== Ion channel TACAN (TMEM120A) in Sus scrofa ==

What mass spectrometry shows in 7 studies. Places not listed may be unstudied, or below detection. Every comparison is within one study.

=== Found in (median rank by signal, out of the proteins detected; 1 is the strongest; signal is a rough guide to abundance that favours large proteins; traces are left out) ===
- granulosa cells [no. 2000 of 3700 (2 studies, 1600 to 2400)]
- pancreas [no. 2900 of 6500 (2 studies, 2100 to 3700)]
- jejunum [no. 2300 of 3500 (1 study)]
- anterior pituitary cells [no. 3800 of 6400 (1 study)]
- pancreatic ductal organoids [no. 5700 of 8300 (1 study)]